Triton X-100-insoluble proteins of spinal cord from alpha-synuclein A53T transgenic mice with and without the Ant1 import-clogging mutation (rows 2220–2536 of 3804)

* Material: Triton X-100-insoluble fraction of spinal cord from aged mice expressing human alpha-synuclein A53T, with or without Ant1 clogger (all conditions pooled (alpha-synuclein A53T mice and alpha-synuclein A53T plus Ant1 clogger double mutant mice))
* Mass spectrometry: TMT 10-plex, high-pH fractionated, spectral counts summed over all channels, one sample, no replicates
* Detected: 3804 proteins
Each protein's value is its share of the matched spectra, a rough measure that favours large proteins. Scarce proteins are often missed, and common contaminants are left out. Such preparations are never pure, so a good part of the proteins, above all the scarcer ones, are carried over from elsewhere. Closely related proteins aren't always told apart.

Small ribosomal subunit protein mS26 (Mrps26): 66 ppm, known location: mitochondrion; Small nuclear ribonucleoprotein Sm D3 (Snrpd3): 66 ppm, known location: cytoplasm and cytosol; Ubiquitin-like FUBI-ribosomal protein eS30 fusion protein (Fau): 66 ppm, known location: nucleus and cytoplasm; E3 ubiquitin-protein transferase MAEA (Maea): 66 ppm, known location: cytoplasm and nucleus; Large ribosomal subunit protein bL12m (Mrpl12): 66 ppm, known location: mitochondrion; Transmembrane protein 47 (Tmem47): 66 ppm, known location: membrane and cell junction; Gamma-aminobutyric acid receptor-associated protein-like 1 (Gabarapl1): 66 ppm, known location: cytoplasmic vesicle and autophagosome; Raftlin-2 (Rftn2): 66 ppm, known location: cell membrane; Membrane-bound acylglycerophosphatidylinositol O-acyltransferase MBOAT7 (Mboat7): 66 ppm, known location: endoplasmic reticulum; Small ribosomal subunit protein mS35 (Mrps35): 66 ppm, known location: mitochondrion; Kinase non-catalytic C-lobe domain-containing protein 1 (Kndc1): 66 ppm, known location: cell projection and dendrite; Zinc finger ZZ-type and EF-hand domain-containing protein 1 (Zzef1): 66 ppm; Adenylate cyclase type 9 (Adcy9): 66 ppm, known location: cell membrane; Peptidyl-prolyl cis-trans isomerase G (Ppig): 66 ppm, known location: nucleus; Protein transport protein Sec16A (Sec16a): 66 ppm, known location: endoplasmic reticulum and Golgi; NADH-ubiquinone oxidoreductase chain 5 (Mtnd5): 66 ppm, known location: mitochondrion; Small ribosomal subunit protein bS6m (Mrps6): 66 ppm, known location: mitochondrion; Thiosulfate sulfurtransferase (Tst): 66 ppm, known location: mitochondrion; Vitronectin (Vtn): 66 ppm, known location: secreted and extracellular space; Cystatin-C (Cst3): 66 ppm, known location: secreted; Integrin beta-1 (Itgb1): 66 ppm, known location: cell membrane and cell projection; RUN domain-containing protein 3A (Rundc3a): 66 ppm; Coiled-coil domain-containing protein 141 (Ccdc141): 66 ppm, known location: cytoplasm and cytoskeleton.
Arf-GAP with SH3 domain, ANK repeat and PH domain-containing protein 1 (Asap1): 66 ppm, known location: cytoplasm and membrane; Elongin-C (Eloc): 66 ppm, known location: nucleus; Inactive hydroxysteroid dehydrogenase-like protein 1 (Hsdl1): 66 ppm, known location: mitochondrion; Disks large-associated protein 2 (Dlgap2): 66 ppm, known location: cell membrane and postsynaptic density; Atypical kinase COQ8A, mitochondrial (Coq8a): 66 ppm, known location: mitochondrion; Cyclin-dependent kinase 18 (Cdk18): 66 ppm; Apolipoprotein A-I (Apoa1): 66 ppm, known location: secreted; Twinfilin-2 (Twf2): 66 ppm, known location: cytoplasm and cytoskeleton; Serine/threonine-protein kinase BRSK2 (Brsk2): 66 ppm, known location: cytoplasm and cytoskeleton; 3',5'-cyclic-AMP phosphodiesterase 4D (Pde4d): 66 ppm, known location: cytoplasm and membrane; Plasma membrane calcium-transporting ATPase 4 (Atp2b4): 66 ppm, known location: membrane and cell projection; Mitochondrial import inner membrane translocase subunit Tim10 (Timm10): 66 ppm, known location: mitochondrion; Charged multivesicular body protein 6 (Chmp6): 66 ppm, known location: endomembrane system and endosome membrane; Proteasome subunit beta type-6 (Psmb6): 66 ppm, known location: cytoplasm and nucleus; Proteasome subunit beta type-7 (Psmb7): 66 ppm, known location: cytoplasm and nucleus; Ribosomal protein S6 kinase alpha-5 (Rps6ka5): 66 ppm, known location: nucleus; DmX-like protein 1 (Dmxl1): 66 ppm; Peptidyl-prolyl cis-trans isomerase FKBP5 (Fkbp5): 66 ppm, known location: cytoplasm and nucleus; 5'-nucleotidase (Nt5e): 66 ppm, known location: cell membrane; RNA-binding protein Musashi homolog 1 (Msi1): 66 ppm, known location: cytoplasm and nucleus; Protein farnesyltransferase/geranylgeranyltransferase type-1 subunit alpha (Fnta): 66 ppm; Platelet-activating factor acetylhydrolase IB subunit alpha1 (Pafah1b3): 66 ppm, known location: cytoplasm; Phosphofurin acidic cluster sorting protein 2 (Pacs2): 66 ppm, known location: endoplasmic reticulum and mitochondrion.
Cytosolic purine 5'-nucleotidase (Nt5c2): 66 ppm, known location: cytoplasm and cytosol; Quinone oxidoreductase-like protein 2 (Cryzl2): 66 ppm; Retinol-binding protein 1 (Rbp1): 66 ppm, known location: cytoplasm and lipid droplet; Aminopeptidase N (Anpep): 66 ppm, known location: cell membrane; Prefoldin subunit 3 (Vbp1): 66 ppm, known location: cytoplasm and nucleus; Large neutral amino acids transporter small subunit 4 (Slc43a2): 66 ppm, known location: cell membrane and basolateral cell membrane; NEDD8-conjugating enzyme Ubc12 (Ube2m): 66 ppm; Sodium/calcium exchanger 3 (Slc8a3): 66 ppm, known location: cell membrane and perikaryon; TFG protein (Tfg): 66 ppm; Eukaryotic translation initiation factor 3 subunit K (Eif3k): 66 ppm, known location: nucleus and cytoplasm; Guanine nucleotide-binding protein G(I)/G(S)/G(O) subunit gamma-10 (Gng10): 66 ppm, known location: cell membrane; COP9 signalosome complex subunit 8 (Cops8): 66 ppm, known location: cytoplasm and nucleus; Opalin (Opalin): 58 ppm, known location: cell membrane; Myosin-binding protein C, fast-type (Mybpc2): 58 ppm; Gap junction beta-6 protein (Gjb6): 58 ppm, known location: cell membrane and cell junction; Prothymosin alpha (Ptma): 58 ppm, known location: nucleus; Ly-6/neurotoxin-like protein 1 (Lynx1): 58 ppm, known location: cell membrane and cell projection; ATPase inhibitor, mitochondrial (Atp5if1): 58 ppm, known location: mitochondrion; Cadherin-20 (Cdh20): 58 ppm, known location: cell membrane; 2-aminoethanethiol dioxygenase (Ado): 58 ppm; Tubulin beta-6 chain (Tubb6): 58 ppm, known location: cytoplasm and cytoskeleton; Serine incorporator 5 (Serinc5): 58 ppm, known location: cell membrane; Protein-cysteine N-palmitoyltransferase HHAT-like protein (Hhatl): 58 ppm, known location: endoplasmic reticulum.
Charged multivesicular body protein 5 (Chmp5): 58 ppm, known location: cytoplasm and cytosol; Prostamide/prostaglandin F synthase (Prxl2b): 58 ppm, known location: cytoplasm and cytosol; A-kinase anchor protein 8-like (Akap8l): 58 ppm, known location: nucleus and pml body; Transcription factor EB (Tfeb): 58 ppm, known location: nucleus and cytoplasm; Protein Red (Ik): 58 ppm, known location: nucleus and nucleoplasm; Large ribosomal subunit protein mL40 (Mrpl40): 58 ppm, known location: mitochondrion; Guanine nucleotide-binding protein G(I)/G(S)/G(O) subunit gamma-13 (Gng13): 58 ppm, known location: cell membrane; Alpha-ketoglutarate dehydrogenase component 4 (Kgd4): 58 ppm, known location: mitochondrion; Synaptogyrin-3 (Syngr3): 58 ppm, known location: cytoplasmic vesicle and secretory vesicle; Gap junction gamma-2 protein (Gjc2): 58 ppm, known location: cell membrane and cell junction; Glutaredoxin-related protein 5, mitochondrial (Glrx5): 58 ppm, known location: mitochondrion; Tubulin alpha-8 chain (Tuba8): 58 ppm, known location: cytoplasm and cytoskeleton; Pre-mRNA-splicing factor 38A (Prpf38a): 58 ppm, known location: nucleus; Calmodulin regulator protein PCP4 (Pcp4): 58 ppm; Mitochondrial pyruvate carrier 1 (Mpc1): 58 ppm, known location: mitochondrion; Small nuclear ribonucleoprotein F (Snrpf): 58 ppm, known location: cytoplasm and cytosol; Fatty acid-binding protein, brain (Fabp7): 58 ppm, known location: cytoplasm; Non-histone chromosomal protein HMG-17 (Hmgn2): 58 ppm, known location: nucleus and cytoplasm; Gamma-aminobutyric acid receptor subunit alpha-1 (Gabra1): 58 ppm, known location: postsynaptic cell membrane and cell membrane; C-terminal-binding protein 1 (Ctbp1): 58 ppm, known location: cytoplasm and nucleus; Importin subunit alpha-4 (Kpna3): 58 ppm, known location: cytoplasm and nucleus; GTPase HRas (Hras): 58 ppm, known location: cell membrane and Golgi; Ras-related protein Rab-6B (Rab6b): 58 ppm, known location: Golgi and endoplasmic reticulum.
Vacuolar protein sorting-associated protein 28 homolog (Vps28): 58 ppm, known location: cell membrane and late endosome membrane; Mitochondrial pyruvate carrier 2 (Mpc2): 58 ppm, known location: mitochondrion; Chromatin target of PRMT1 protein (Chtop): 58 ppm, known location: nucleus and nucleolus; Acyl-coenzyme A thioesterase 13 (Acot13): 58 ppm, known location: cytoplasm and cytosol; Ras-related protein Rab-8B (Rab8b): 58 ppm, known location: cell membrane and cytoplasmic vesicle; Importin subunit alpha-5 (Kpna1): 58 ppm, known location: cytoplasm and nucleus; Chromobox protein homolog 5 (Cbx5): 58 ppm, known location: nucleus and chromosome; Histocompatibility 13 (H13): 58 ppm; Stathmin-3 (Stmn3): 58 ppm, known location: Golgi and cell projection; Ciliary neurotrophic factor receptor subunit alpha (Cntfr): 58 ppm, known location: cell membrane; Serine hydrolase RBBP9 (Rbbp9): 58 ppm; Gamma-aminobutyric acid receptor subunit gamma-2 (Gabrg2): 58 ppm, known location: postsynaptic cell membrane and cell membrane; Calpastatin (Cast): 58 ppm; Pleiotrophin (Ptn): 58 ppm, known location: secreted; Splicing factor 3A subunit 2 (Sf3a2): 58 ppm, known location: nucleus; Translin (Tsn): 58 ppm, known location: cytoplasm and nucleus; Secretory carrier-associated membrane protein 5 (Scamp5): 58 ppm, known location: cell membrane and Golgi; Protein BUD31 homolog (Bud31): 58 ppm, known location: nucleus; Tetratricopeptide repeat protein 19, mitochondrial (Ttc19): 58 ppm, known location: mitochondrion; Required for meiotic nuclear division protein 1 homolog (Rmnd1): 58 ppm, known location: mitochondrion; Transmembrane emp24 domain-containing protein 4 (Tmed4): 58 ppm, known location: endoplasmic reticulum; Histone-lysine N-methyltransferase SETD7 (Setd7): 58 ppm, known location: nucleus and chromosome; Cytochrome P450 (Cyp2d22): 58 ppm.
DnaJ homolog subfamily C member 9 (Dnajc9): 58 ppm, known location: nucleus and cytoplasm; RNA-binding protein with serine-rich domain 1 (Rnps1): 58 ppm, known location: nucleus and cytoplasm; Small ribosomal subunit protein uS17m (Mrps17): 58 ppm, known location: mitochondrion; Thioredoxin domain-containing protein 17 (Txndc17): 58 ppm, known location: cytoplasm; Vesicle transport protein SFT2B (Sft2d2): 58 ppm, known location: membrane; Activating signal cointegrator 1 (Trip4): 58 ppm, known location: nucleus and cytoplasm; Cytoglobin (Cygb): 58 ppm, known location: cytoplasm and nucleus; Myotubularin (Mtm1): 58 ppm, known location: cytoplasm and cell membrane; Lysosome membrane protein 2 (Scarb2): 58 ppm, known location: lysosome; Chitinase-like protein 3 (Chil3): 58 ppm, known location: secreted and rough endoplasmic reticulum lumen; Glucosamine-6-phosphate deaminase 1 (Gnpda1): 58 ppm, known location: cytoplasm; Embigin (Emb): 58 ppm, known location: cell membrane and synapse; Acylphosphatase-1 (Acyp1): 58 ppm; Abl interactor 2 (Abi2): 58 ppm, known location: cell projection and lamellipodium; Lysosomal alpha-glucosidase (Gaa): 58 ppm, known location: lysosome; Amyloid beta precursor like protein 1 (Aplp1): 58 ppm, known location: cell membrane and cytoplasm; E3 ubiquitin-protein ligase HECTD3 (Hectd3): 58 ppm, known location: cytoplasm and perinuclear region; Acyl-coenzyme A thioesterase THEM4 (Them4): 58 ppm, known location: cell membrane and cell projection; SH3 and multiple ankyrin repeat domains protein 3 (Shank3): 58 ppm, known location: cytoplasm and synapse; Sister chromatid cohesion protein PDS5 homolog B (Pds5b): 58 ppm, known location: nucleus; Protein CDV3 (Cdv3): 58 ppm, known location: cytoplasm; BTB/POZ domain-containing protein KCTD16 (Kctd16): 58 ppm, known location: presynaptic cell membrane and postsynaptic cell membrane; Hydroxyacyl-coenzyme A dehydrogenase, mitochondrial (Hadh): 58 ppm, known location: mitochondrion and nucleus.
Proteasome subunit beta type-1 (Psmb1): 58 ppm, known location: cytoplasm and nucleus; ADP-ribosylation factor-like protein 2 (Arl2): 58 ppm, known location: mitochondrion and cytoplasm; Septin-10 (Septin10): 58 ppm, known location: cytoplasm and cytoskeleton; Dehydrogenase/reductase SDR family member 4 (Dhrs4): 58 ppm, known location: peroxisome; Membrane-associated guanylate kinase, WW and PDZ domain-containing protein 3 (Magi3): 58 ppm, known location: cell membrane and cell junction; Ubiquitin carboxyl-terminal hydrolase 12 (Usp12): 58 ppm, known location: nucleus and cytoplasm; ADP-ribosylation factor GTPase-activating protein 3 (Arfgap3): 58 ppm, known location: cytoplasm and Golgi; Small ribosomal subunit protein uS9m (Mrps9): 58 ppm, known location: mitochondrion; Fatty acid CoA ligase Acsl3 (Acsl3): 58 ppm, known location: mitochondrion and peroxisome; Large ribosomal subunit protein mL44 (Mrpl44): 58 ppm, known location: mitochondrion; WW domain-binding protein 11 (Wbp11): 58 ppm, known location: nucleus and cytoplasm; Actin-binding LIM protein 3 (Ablim3): 58 ppm, known location: cytoplasm; DnaJ homolog subfamily C member 3 (Dnajc3): 58 ppm, known location: endoplasmic reticulum; Electrogenic aspartate/glutamate antiporter SLC25A13, mitochondrial (Slc25a13): 58 ppm, known location: mitochondrion; E3 ubiquitin-protein ligase NEDD4-like (Nedd4l): 58 ppm, known location: cytoplasm and Golgi; Regulator of G-protein signaling 7 (Rgs7): 58 ppm, known location: cytoplasm and cytosol; Synaptic vesicle glycoprotein 2B (Sv2b): 58 ppm, known location: cytoplasmic vesicle and secretory vesicle; Ras-related protein R-Ras2 (Rras2): 58 ppm, known location: cell membrane and Golgi; 26S proteasome non-ATPase regulatory subunit 13 (Psmd13): 58 ppm; 5'(3')-deoxyribonucleotidase, cytosolic type (Nt5c): 58 ppm, known location: cytoplasm; Syntaxin-6 (Stx6): 58 ppm, known location: Golgi and recycling endosome membrane; Charged multivesicular body protein 3 (Chmp3): 58 ppm, known location: cytoplasm and cytosol; PDZ and LIM domain protein 2 (Pdlim2): 58 ppm, known location: cytoplasm and cytoskeleton.
Protein BRICK1 (Brk1): 58 ppm, known location: cytoplasm and cytoskeleton; Cdc42 effector protein 1 (Cdc42ep1): 58 ppm, known location: endomembrane system and cytoplasm; Mechanosensitive cation channel TMEM63A (Tmem63a): 58 ppm, known location: lysosome and early endosome membrane; Phosphatidate phosphatase LPIN1 (Lpin1): 58 ppm, known location: mitochondrion and cytoplasm; N-acylneuraminate cytidylyltransferase (Cmas): 58 ppm, known location: nucleus; Ester hydrolase C11orf54 homolog (Q91V76): 58 ppm, known location: nucleus and cytoplasm; Secretory carrier-associated membrane protein 1 (Scamp1): 58 ppm, known location: Golgi and recycling endosome membrane; Protein phosphatase 1 regulatory inhibitor subunit 16B (Ppp1r16b): 58 ppm, known location: cell membrane and nucleus; Large ribosomal subunit protein mL41 (Mrpl41): 58 ppm, known location: mitochondrion; Cell cycle control protein 50A (Tmem30a): 58 ppm, known location: membrane and cell membrane; SH3-containing GRB2-like protein 3-interacting protein 1 (Sgip1): 58 ppm, known location: membrane and clathrin-coated pit; Membrane-bound glycerophospholipid O-acyltransferase 2 (Mboat2): 58 ppm, known location: endoplasmic reticulum; Transmembrane and coiled-coil domain protein 3 (Tmcc3): 58 ppm, known location: endoplasmic reticulum; Ketosamine-3-kinase (Fn3krp): 58 ppm; Calcium homeostasis endoplasmic reticulum protein (Cherp): 58 ppm, known location: cytoplasm and perinuclear region; Serine/threonine-protein kinase Nek7 (Nek7): 58 ppm, known location: nucleus and cytoplasm; Metabotropic glutamate receptor 7 (Grm7): 58 ppm, known location: cell membrane; Ethylmalonyl-CoA decarboxylase (Echdc1): 58 ppm, known location: cytoplasm and cytosol; Glucose-induced degradation protein 8 homolog (Gid8): 58 ppm, known location: cytoplasm and nucleus; Large ribosomal subunit protein mL65 (Mrps30): 58 ppm, known location: mitochondrion; Testican-1 (Spock1): 58 ppm, known location: secreted and extracellular space; Lysophospholipase D GDPD1 (Gdpd1): 58 ppm, known location: cytoplasm and membrane; Outer kinetochore KNL1 complex subunit ZWINT (Zwint): 58 ppm, known location: nucleus and chromosome.
Autophagy-related protein 9A (Atg9a): 58 ppm, known location: preautophagosomal structure membrane and cytoplasmic vesicle; Protein phosphatase 1F (Ppm1f): 58 ppm; Kazrin (Kazn): 58 ppm, known location: cell junction and nucleus; Mitochondrial fission factor (Mff): 58 ppm, known location: mitochondrion and peroxisome; Antiviral innate immune response receptor RIG-I (Rigi): 58 ppm, known location: cytoplasm and cell projection; Sodium channel regulatory subunit beta-4 (Scn4b): 58 ppm, known location: cell membrane; Enolase-phosphatase E1 (Enoph1): 58 ppm, known location: cytoplasm and nucleus; Prostaglandin E synthase 2 (Ptges2): 58 ppm, known location: Golgi and nucleus; Synaptosomal-associated protein 29 (Snap29): 58 ppm, known location: cytoplasm and Golgi; Rho guanine nucleotide exchange factor 7 (Arhgef7): 58 ppm, known location: cell junction and focal adhesion; Glutathione S-transferase omega-1 (Gsto1): 58 ppm, known location: cytoplasm and cytosol; Phospholipase D2 (Pld2): 58 ppm, known location: cell membrane; Anaphase-promoting complex subunit 1 (Anapc1): 58 ppm; Protein 4.2 (Epb42): 58 ppm, known location: cell membrane and cytoplasm; ER membrane protein complex subunit 8 (Emc8): 58 ppm, known location: endoplasmic reticulum; Dolichol-phosphate mannosyltransferase subunit 1 (Dpm1): 58 ppm, known location: endoplasmic reticulum; Membrane-associated progesterone receptor component 1 (Pgrmc1): 58 ppm, known location: microsome membrane and endoplasmic reticulum; Collagen alpha-1(XV) chain (Col15a1): 58 ppm, known location: secreted and extracellular space; Transferrin receptor protein 1 (Tfrc): 58 ppm, known location: cell membrane and melanosome; PNMA family member 8B (Pnma8b): 58 ppm; Taperin (Tprn): 58 ppm, known location: cell projection and stereocilium; Actin-related protein 2/3 complex subunit 1B (Arpc1b): 58 ppm, known location: cytoplasm and cytoskeleton; Mitogen-activated protein kinase 9 (Mapk9): 58 ppm, known location: cytoplasm and nucleus.
Glycogenin-1 (Gyg1): 58 ppm, known location: cytoplasm and nucleus; Gamma-tubulin complex component 3 (Tubgcp3): 58 ppm, known location: cytoplasm and cytoskeleton; Glutamate--cysteine ligase catalytic subunit (Gclc): 58 ppm; E3 ubiquitin-protein ligase TTC3 (Ttc3): 58 ppm, known location: nucleus and cytoplasm; Phytanoyl-CoA hydroxylase-interacting protein (Phyhip): 58 ppm; Dual specificity mitogen-activated protein kinase kinase 2 (Map2k2): 58 ppm, known location: cytoplasm and membrane; Ribosomal protein S6 kinase alpha-2 (Rps6ka2): 58 ppm, known location: nucleus and cytoplasm; Microtubule cross-linking factor 1 (Mtcl1): 58 ppm, known location: lateral cell membrane and apical cell membrane; Heat shock 70 kDa protein 12B (Hspa12b): 58 ppm; Rho-associated protein kinase 1 (Rock1): 58 ppm, known location: cytoplasm and cytoskeleton; Vacuolar protein sorting 13D (Vps13d): 58 ppm; Rab GTPase-binding effector protein 1 (Rabep1): 58 ppm, known location: cytoplasm and early endosome; Ras-related protein R-Ras (Rras): 58 ppm, known location: cell membrane; Gamma-aminobutyric acid receptor subunit alpha-3 (Gabra3): 58 ppm, known location: postsynaptic cell membrane and cell membrane; Islet cell autoantigen 1 (Ica1): 58 ppm, known location: cytoplasm and cytosol; Neuroendocrine convertase 1 (Pcsk1): 58 ppm, known location: cytoplasmic vesicle and secretory vesicle; Ras GTPase-activating protein-binding protein 1 (G3bp1): 58 ppm, known location: cytoplasm and cytosol; Sialoadhesin (Siglec1): 58 ppm, known location: cell membrane and secreted; Hydroxymethylglutaryl-CoA synthase, cytoplasmic (Hmgcs1): 58 ppm, known location: cytoplasm; Developmentally-regulated GTP-binding protein 2 (Drg2): 58 ppm, known location: nucleus and cytoplasm; Insulin-degrading enzyme (Ide): 58 ppm, known location: cytoplasm and cytosol; Ubiquitin-like modifier-activating enzyme ATG7 (Atg7): 58 ppm, known location: cytoplasm and preautophagosomal structure; Sprouty-related, EVH1 domain-containing protein 1 (Spred1): 58 ppm, known location: cell membrane and membrane.
RNA polymerase II-associated factor 1 homolog (Paf1): 58 ppm, known location: nucleus; ATP-binding cassette sub-family F member 3 (Abcf3): 58 ppm; Microtubule-associated protein 1S (Map1s): 58 ppm, known location: nucleus and cytoplasm; NF-kappa-B-repressing factor (Nkrf): 58 ppm, known location: nucleus and nucleolus; ATP synthase mitochondrial F1 complex assembly factor 1 (Atpaf1): 58 ppm, known location: mitochondrion; Serine/threonine-protein kinase 38-like (Stk38l): 58 ppm, known location: cytoplasm and cytoskeleton; Apoptosis-inducing factor 3 (Aifm3): 58 ppm, known location: mitochondrion; Transportin-3 (Tnpo3): 58 ppm, known location: nucleus and cytoplasm; NEDD8-activating enzyme E1 catalytic subunit (Uba3): 58 ppm; E3 ubiquitin-protein ligase TRIM9 (Trim9): 58 ppm, known location: cytoplasm and cell projection; FSD1-like protein (Fsd1l): 58 ppm; KN motif and ankyrin repeat domain-containing protein 2 (Kank2): 58 ppm, known location: cytoplasm and mitochondrion; NADP-dependent malic enzyme, mitochondrial (Me3): 58 ppm, known location: mitochondrion; Signal recognition particle subunit SRP68 (Srp68): 58 ppm, known location: cytoplasm and nucleus; Upstream-binding protein 1 (Ubp1): 58 ppm, known location: nucleus; Xaa-Pro aminopeptidase 1 (Xpnpep1): 58 ppm, known location: cytoplasm and cytosol; Small ribosomal subunit protein mS31 (Mrps31): 58 ppm, known location: mitochondrion; NADH dehydrogenase [ubiquinone] 1 alpha subcomplex assembly factor 2 (Ndufaf2): 58 ppm, known location: mitochondrion; Sarcolemmal membrane-associated protein (Slmap): 58 ppm, known location: cell membrane and sarcolemma; Glutamate receptor ionotropic, NMDA 2B (Grin2b): 58 ppm, known location: cell membrane and postsynaptic cell membrane; Myosin phosphatase Rho-interacting protein (Q8C8T6): 50 ppm; Ras-related protein Rab-3C (Rab3c): 50 ppm, known location: cell membrane; Phosphatidylinositol 4-phosphate 5-kinase type-1 alpha (Pip5k1a): 50 ppm, known location: cell membrane and cytoplasm.
Serine/threonine-protein phosphatase 2B catalytic subunit beta isoform (Ppp3cb): 50 ppm, known location: cytoplasm; Arf-GAP with GTPase, ANK repeat and PH domain-containing protein 3 (Agap3): 50 ppm, known location: cytoplasm; Stalled ribosome sensor GCN1 (Gcn1): 50 ppm, known location: cytoplasm; THO complex subunit 2 (Thoc2): 50 ppm, known location: nucleus and cytoplasm; CDGSH iron-sulfur domain-containing protein 3, mitochondrial (Cisd3): 50 ppm, known location: mitochondrion; Vinexin (Sorbs3): 50 ppm, known location: cell junction and focal adhesion; cGMP-dependent 3',5'-cyclic phosphodiesterase (Pde2a): 50 ppm, known location: cytoplasm and mitochondrion; Purine-rich element-binding protein gamma (Purg): 50 ppm, known location: nucleus; RUN and FYVE domain-containing protein 2 (Rufy2): 50 ppm, known location: nucleus; Tubulin-specific chaperone E (Tbce): 50 ppm, known location: cytoplasm and cytoskeleton; Asparaginyl-tRNA synthetase (Nars2): 50 ppm, known location: mitochondrion; Protein kinase C theta type (Prkcq): 50 ppm, known location: cytoplasm and cell membrane; V-type proton ATPase 116 kDa subunit a 2 (Atp6v0a2): 50 ppm, known location: cell membrane and endosome membrane; RAS protein activator like 2 (Rasal2): 50 ppm; Microtubule cross-linking factor 2 (Mtcl2): 50 ppm, known location: secreted and cytoplasm; SLIT-ROBO Rho GTPase-activating protein 1 (Srgap1): 50 ppm; RNA 2'-O-methyltransferase FBLL1 (Fbll1): 50 ppm, known location: nucleus and nucleolus; Cytohesin-3 (Cyth3): 50 ppm, known location: cytoplasm and cytosol; Calbindin (Calb1): 50 ppm; Peflin (Pef1): 50 ppm, known location: cytoplasm and endoplasmic reticulum; Single-stranded DNA-binding protein, mitochondrial (Ssbp1): 50 ppm, known location: mitochondrion; Cytochrome c oxidase assembly factor 3 homolog, mitochondrial (Coa3): 50 ppm, known location: mitochondrion; Splicing factor U2AF 35 kDa subunit (U2af1): 50 ppm, known location: nucleus.
Mitochondrial import receptor subunit TOM20 homolog (Tomm20): 50 ppm, known location: mitochondrion; Allograft inflammatory factor 1-like (Aif1l): 50 ppm, known location: cytoplasm and cytoskeleton; Selenoprotein F (Selenof): 50 ppm, known location: endoplasmic reticulum; Transmembrane protein 9B (Tmem9b): 50 ppm, known location: lysosome and early endosome membrane; Multifunctional procollagen lysine hydroxylase and glycosyltransferase LH3 (Plod3): 50 ppm, known location: rough endoplasmic reticulum and endoplasmic reticulum; Proteasome subunit beta type-2 (Psmb2): 50 ppm, known location: cytoplasm and nucleus; E3 ubiquitin-protein ligase CHIP (Stub1): 50 ppm, known location: cytoplasm and nucleus; Maleylacetoacetate isomerase (Gstz1): 50 ppm, known location: cytoplasm; Chloride intracellular channel protein 1 (Clic1): 50 ppm, known location: nucleus and cytoplasm; Large proline-rich protein BAG6 (Bag6): 50 ppm, known location: cytoplasm and cytosol; Mitochondrial import inner membrane translocase subunit Tim8 A (Timm8a1): 50 ppm, known location: mitochondrion; ADP-ribosylation factor-like protein 3 (Arl3): 50 ppm, known location: Golgi and cytoplasm; Dynactin subunit 6 (Dctn6): 50 ppm, known location: cytoplasm and cytoskeleton; Ubiquilin-2 (Ubqln2): 50 ppm, known location: cytoplasm and nucleus; BRO1 domain-containing protein BROX (Brox): 50 ppm, known location: nucleus; Guanine nucleotide-binding protein G(I)/G(S)/G(O) subunit gamma-5 (Gng5): 50 ppm, known location: cell membrane; Annexin A11 (Anxa11): 50 ppm, known location: cytoplasm and melanosome; Serine/threonine-protein phosphatase 6 regulatory subunit 1 (Ppp6r1): 50 ppm, known location: cytoplasm; Ras-related protein Rap-1b (Rap1b): 50 ppm, known location: cell membrane and cytoplasm; Serine/threonine-protein phosphatase 2A 56 kDa regulatory subunit (Ppp2r5d): 50 ppm; GTP-binding protein Di-Ras2 (Diras2): 50 ppm, known location: cell membrane; Caldesmon 1 (Cald1): 50 ppm; Calsequestrin-1 (Casq1): 50 ppm, known location: endoplasmic reticulum and sarcoplasmic reticulum.
U6 snRNA-associated Sm-like protein LSm2 (Lsm2): 50 ppm, known location: nucleus; OX-2 membrane glycoprotein (Cd200): 50 ppm, known location: cell membrane; Synaptogyrin-1 (Syngr1): 50 ppm, known location: cytoplasmic vesicle and secretory vesicle; Choline/ethanolamine kinase (Chkb): 50 ppm; Ferritin light chain 1 (Ftl1): 50 ppm, known location: cytoplasm and cytoplasmic vesicle; Eukaryotic translation initiation factor 1 (Eif1): 50 ppm, known location: cytoplasm; Small nuclear ribonucleoprotein G (Snrpg): 50 ppm, known location: cytoplasm and cytosol; Voltage-gated potassium channel subunit beta-3 (Kcnab3): 50 ppm, known location: cytoplasm; Endoplasmic reticulum metallopeptidase 1 (Ermp1): 50 ppm, known location: endoplasmic reticulum; Protein SCO1 homolog, mitochondrial (Sco1): 50 ppm, known location: mitochondrion; Sonic hedgehog protein (Shh): 50 ppm, known location: endoplasmic reticulum and Golgi; Sorcin (Sri): 50 ppm, known location: cytoplasm and sarcoplasmic reticulum membrane; Bromodomain-containing protein 4 (Brd4): 50 ppm, known location: nucleus and chromosome; TSC22 domain family protein 4 (Tsc22d4): 50 ppm, known location: nucleus and cytoplasm; 14 kDa phosphohistidine phosphatase (Phpt1): 50 ppm, known location: cytoplasm; Ribosome-recycling factor, mitochondrial (Mrrf): 50 ppm, known location: mitochondrion; Transcriptional regulator ATRX (Atrx): 50 ppm, known location: nucleus and chromosome; F-box/WD repeat-containing protein 11 (Fbxw11): 50 ppm, known location: cytoplasm and nucleus.